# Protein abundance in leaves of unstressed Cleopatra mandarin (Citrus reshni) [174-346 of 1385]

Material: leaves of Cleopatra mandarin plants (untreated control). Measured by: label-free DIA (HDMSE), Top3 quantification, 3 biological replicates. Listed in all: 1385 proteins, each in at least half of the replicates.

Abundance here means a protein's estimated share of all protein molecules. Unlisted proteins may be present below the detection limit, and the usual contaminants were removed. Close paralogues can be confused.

rank	id	protein_name	share (%)
174	XP_006477480.1	Ribulose-phosphate 3-epimerase, chloroplastic isoform x1	0.14
175	XP_024955252.1	Chitinase 4-like	0.14
176	XP_006479484.1	Methylesterase 17-like	0.14
177	XP_024957214.1	Heat shock 70 kda protein 18-like	0.14
178	XP_006481963.1	Utp--glucose-1-phosphate uridylyltransferase	0.14
179	XP_006481028.1	Uncharacterized protein loc102629866 isoform x1	0.14
180	XP_006490267.1	embryo-specific protein ATS3B-like	0.13
181	psbE	Cytochrome b559 subunit alpha	0.13
182	XP_006491502.1	Glucan endo-1,3-beta-glucosidase, basic isoform-like	0.13
183	XP_006488120.1	Beta-galactosidase 8	0.13
184	XP_006492082.1	Uncharacterized protein loc102621535	0.13
185	XP_006464218.1	Plat domain-containing protein 3-like	0.13
186	XP_006481368.1	Gamma aminobutyrate transaminase 3, chloroplastic	0.13
187	XP_006472571.1	14-3-3-like protein isoform x2	0.13
188	XP_006486895.1	Serine carboxypeptidase-like 18 isoform x2	0.13
189	XP_006470731.1	Serine--glyoxylate aminotransferase	0.13
190	NP_001275806.1	Dehydrin	0.13
191	XP_006480766.1	Probable mediator of rna polymerase ii transcription subunit 37e	0.13
192	XP_006471887.1	Upf0603 protein at1g54780, chloroplastic isoform x1	0.13
193	XP_006485870.1	Chlorophyll a-b binding protein 6, chloroplastic	0.13
194	XP_006474808.1	Fructose-bisphosphate aldolase, cytoplasmic isozyme 1	0.13
195	XP_006486797.1	Soluble inorganic pyrophosphatase 6, chloroplastic	0.12
196	XP_006475356.1	Mitochondrial-processing peptidase subunit alpha-like	0.12
197	XP_006469685.1	Aconitate hydratase, cytoplasmic isoform x1	0.12
198	XP_006483133.1	Expansin-a1-like	0.12
199	XP_024952331.1	Low quality protein, uncharacterized protein loc102608211	0.12
200	XP_015384070.1	Esterase-like	0.12
201	XP_006479912.1	Bifunctional protein fold 2	0.12
202	XP_006468980.1	Atp-dependent zinc metalloprotease ftsh 2, chloroplastic isoform x1	0.12
203	XP_006484168.1	Photosynthetic ndh subunit of lumenal location 5, chloroplastic	0.12
204	NP_001275854.1	Glucose-1-phosphate adenylyltransferase small subunit 2, chloroplastic-like	0.12
205	XP_024952107.1	Probable ribose-5-phosphate isomerase 3, chloroplastic	0.12
206	XP_006488782.1	Dihydrolipoyl dehydrogenase 1, mitochondrial isoform x1	0.12
207	XP_006473010.1	Annexin d2-like	0.12
208	XP_006477466.1	Chlorophyll a-b binding protein p4, chloroplastic	0.12
209	XP_006468677.1	Alpha-galactosidase 1-like isoform x1	0.12
210	XP_006491364.1	granule-bound starch synthase 1, chloroplastic/amyloplastic	0.12
211	XP_006473427.1	30s ribosomal protein s9, chloroplastic	0.12
212	XP_006478996.1	Anthranilate n-methyltransferase-like isoform x2	0.12
213	XP_006476644.1	Delta-1-pyrroline-5-carboxylate dehydrogenase 12a1, mitochondrial isoform x1	0.12
214	XP_006488948.1	Protein met1, chloroplastic	0.12
215	XP_006475379.1	60s ribosomal protein l28-1	0.12
216	XP_006476920.1	28 kda ribonucleoprotein, chloroplastic-like	0.12
217	XP_006465620.1	Photosystem i reaction center subunit vi-2, chloroplastic	0.12
218	XP_006468930.1	40s ribosomal protein s27-2	0.12
219	XP_006473233.1	Atp synthase subunit delta, chloroplastic	0.12
220	XP_006482131.1	Glutathione s-transferase dhar3, chloroplastic	0.12
221	XP_006474966.1	Glycerophosphodiester phosphodiesterase gdpdl3	0.12
222	XP_006479124.1	Tubulin alpha-3 chain-like	0.12
223	atpF	ATP synthase subunit b, chloroplastic	0.12
224	XP_006486350.1	60s acidic ribosomal protein p0	0.12
225	XP_006471725.1	Dna damage-repair/toleration protein drt102	0.12
226	XP_006494578.1	Caffeic acid 3-o-methyltransferase-like	0.12
227	NP_001275844.1	Hsp90 protein	0.12
228	XP_006493248.1	Glutamate-1-semialdehyde 2,1-aminomutase 2, chloroplastic	0.11
229	XP_006467653.1		0.11
230	XP_006465399.1	Probable histone h2a variant 3 isoform x1	0.11
231	XP_006486064.1	40s ribosomal protein s15a-1	0.11
232	XP_006479713.1	Ribosome-recycling factor, chloroplastic	0.11
233	XP_006493790.1	Phosphoglycerate kinase, cytosolic	0.11
234	XP_006493539.1	Aquaporin tip1-1	0.11
235	XP_015383199.1	Calmodulin-related protein-like	0.11
236	XP_006483854.1	Carbonic anhydrase 2 isoform x3	0.11
237	XP_006490595.1	Hevamine-a	0.11
238	XP_006481103.1	Ferritin-3, chloroplastic	0.11
239	XP_024949407.1	60s ribosomal protein l30	0.11
240	XP_006483536.1	Probable phospholipid hydroperoxide glutathione peroxidase	0.11
241	XP_006483230.1	Mitochondrial outer membrane protein porin of 36 kda	0.11
242	XP_006465144.1	V-type proton atpase catalytic subunit a	0.11
243	XP_006466265.1	Histone h3.3	0.11
244	XP_006478981.1	Gdsl esterase/lipase at5g18430	0.11
245	XP_006492624.1	14-3-3 protein 6	0.11
246	XP_006483312.1	Uncharacterized protein loc102608149	0.11
247	XP_006477928.1	Heme-binding protein 2	0.11
248	XP_006491459.2	Fasciclin-like arabinogalactan protein 10	0.11
249	XP_006494085.1	Ferredoxin-dependent glutamate synthase, chloroplastic isoform x1	0.11
250	XP_006466353.2	Probable cytosolic oligopeptidase a	0.11
251	XP_006465827.1	40s ribosomal protein sa-2 isoform x2	0.11
252	XP_006487803.1	Uncharacterized protein loc102614874	0.11
253	NP_001275838.1	Glutamate decarboxylase-like	0.11
254	XP_006478090.1	Caffeic acid 3-o-methyltransferase	0.11
255	XP_006476598.1	Probable phospholipid hydroperoxide glutathione peroxidase	0.11
256	XP_006495151.1	40s ribosomal protein s20-2	0.11
257	XP_006472402.1	Serine hydroxymethyltransferase 2, mitochondrial-like	0.11
258	XP_006484981.1	Glutathione s-transferase f9-like	0.1
259	NP_001306992.1	Protein trichome birefringence-like 38 precursor	0.1
260	XP_006475782.1	Gtp-binding nuclear protein ran1b	0.1
261	XP_006480932.1	Fructose-1,6-bisphosphatase, chloroplastic	0.1
262	XP_006492224.1	Serine carboxypeptidase-like 20	0.1
263	XP_006480755.1	Histone h2a	0.1
264	XP_006475658.1	Peroxiredoxin-2	0.1
265	XP_006478547.1	2-alkenal reductase (nadp(+)-dependent)-like	0.1
266	XP_024952812.1	Low quality protein, annexin d1-like	0.1
267	XP_006472797.1	Protein disulfide-isomerase	0.099
268	rps19	Small ribosomal subunit protein uS19c	0.099
269	XP_015389903.1	Low quality protein, caffeic acid 3-o-methyltransferase 2	0.099
270	XP_006472557.1	Thylakoid lumenal 29 kda protein, chloroplastic isoform x1	0.098
271	XP_006489008.1	Major allergen pru ar 1	0.097
272	XP_006479844.1	Peroxidase 3	0.096
273	XP_006481491.1	ubiquitin-NEDD8-like protein RUB2	0.096
274	XP_006467989.1	Thiamine thiazole synthase 2, chloroplastic	0.096
275	XP_006486262.1	Ferritin-3, chloroplastic	0.095
276	XP_006475086.1	Reactive intermediate deaminase a, chloroplastic isoform x2	0.095
277	XP_006467433.1	Atp synthase gamma chain, chloroplastic	0.094
278	XP_006492781.1	Cysteine synthase-like	0.093
279	XP_015388168.1	Triosephosphate isomerase, cytosolic	0.092
280	XP_006472186.1	Calreticulin	0.092
281	XP_006484802.1	Probable glucan endo-1,3-beta-glucosidase a6	0.092
282	XP_006464998.1	Photosystem i reaction center subunit n, chloroplastic	0.091
283	XP_006481492.1	Isocitrate dehydrogenase nad catalytic subunit 5, mitochondrial	0.091
284	XP_024958163.1	Protein plastid transcriptionally active 16, chloroplastic	0.091
285	NP_001276072.1	Uncharacterized protein loc102629088	0.091
286	XP_006466277.1	Histone h3.2	0.091
287	XP_006488932.1	Mitochondrial dicarboxylate/tricarboxylate transporter dtc	0.089
288	XP_006470187.1	Uncharacterized protein loc102627328	0.089
289	XP_024956321.1	caffeic acid 3-O-methyltransferase-like	0.089
290	XP_006478245.1	Malate dehydrogenase, glyoxysomal-like	0.089
291	XP_006477247.1	Monocopper oxidase-like protein sku5 isoform x1	0.088
292	XP_006479455.1	60s ribosomal protein l23	0.088
293	XP_006479489.1	Succinate--coa ligase adp-forming subunit beta, mitochondrial	0.087
294	XP_006473721.1	Thioredoxin-like protein cdsp32, chloroplastic	0.087
295	XP_006492539.1	Serine hydroxymethyltransferase 4	0.087
296	XP_006466432.1	Mitochondrial outer membrane protein porin 2	0.087
297	XP_006482926.1	50s ribosomal protein l1, chloroplastic	0.087
298	XP_006489579.1	Basic 7s globulin-like	0.086
299	XP_006464229.1	Annexin d2	0.085
300	XP_006482732.1	Probable mitochondrial-processing peptidase subunit beta, mitochondrial	0.085
301	XP_006493306.1	Probable pectinesterase/pectinesterase inhibitor 61	0.085
302	XP_006479908.1	Glutathione s-transferase f6	0.085
303	XP_006492675.1	Peroxidase a2	0.085
304	XP_006473584.1	Cysteine proteinase 15a-like	0.085
305	XP_006473536.1	50s ribosomal protein l31, chloroplastic	0.085
306	XP_006486779.1	Heat shock 70 kda protein, mitochondrial	0.084
307	XP_006492335.1	calvin cycle protein CP12-2, chloroplastic	0.084
308	XP_006467622.1	60s ribosomal protein l11	0.084
309	XP_006476979.1	Nucleoside diphosphate kinase ii, chloroplastic	0.084
310	XP_006492904.1	Oxygen-dependent coproporphyrinogen-iii oxidase, chloroplastic isoform x2	0.084
311	XP_015388153.1	Heat shock cognate 70 kda protein 2	0.083
312	XP_006481549.1	40s ribosomal protein s17	0.083
313	XP_006491285.1	Aspartyl protease family protein 2	0.083
314	XP_006476497.1	2-c-methyl-d-erythritol 2,4-cyclodiphosphate synthase, chloroplastic	0.083
315	XP_006482850.1	Uncharacterized protein loc102610407	0.082
316	XP_006485108.1	Atp-dependent clp protease atp-binding subunit clpa homolog cd4b, chloroplastic	0.082
317	XP_006471636.1	Pectin acetylesterase 8	0.082
318	XP_024950574.1	Berberine bridge enzyme-like 21	0.082
319	XP_006488027.1	Lactoylglutathione lyase isoform x1	0.081
320	rpl16	Large ribosomal subunit protein uL16c	0.081
321	XP_015384179.1	Thioredoxin m-type, chloroplastic-like	0.081
322	XP_006474892.1	Fasciclin-like arabinogalactan protein 1	0.08
323	XP_006487082.1	Low quality protein, presequence protease 2, chloroplastic/mitochondrial	0.08
324	XP_006489249.1	Endo-1,3,1,4-beta-d-glucanase-like	0.08
325	XP_006470501.1	Elongation factor 1-beta 2	0.079
326	XP_006480579.1	60s ribosomal protein l4	0.079
327	XP_006478719.1	Probable fructokinase-4	0.079
328	XP_006467420.1	Lactoylglutathione lyase glx1-like	0.078
329	XP_006474917.1	30s ribosomal protein s10, chloroplastic	0.078
330	XP_006484415.1	Allene oxide cyclase, chloroplastic	0.078
331	XP_006482055.1	Tubulin beta-5 chain	0.077
332	XP_006469141.1	Isoflavone reductase homolog pcber-like	0.077
333	XP_006483413.1	40s ribosomal protein s11	0.077
334	XP_015388835.1	Histone h2a	0.076
335	XP_006490737.1	Guanine nucleotide-binding protein subunit beta-like protein	0.076
336	XP_024953060.1	Biotin carboxylase 2, chloroplastic isoform x2	0.076
337	XP_006474000.1	Leucine aminopeptidase 1-like	0.075
338	XP_006473709.1	Uncharacterized protein loc102618693	0.075
339	XP_006476445.1	V-type proton atpase subunit e	0.075
340	XP_006492673.1	Peroxidase 15-like	0.075
341	NP_001275779.1	Citrate synthase	0.075
342	XP_006465903.1	Subtilisin-like protease sbt1.4	0.074
343	XP_006490960.1	Probable carboxylesterase 8	0.074
344	XP_006481267.1	2,3-bisphosphoglycerate-independent phosphoglycerate mutase	0.074
345	XP_006480355.1	aspartic proteinase-like	0.074
346	NP_001275780.1	Expansin 2 precursor	0.073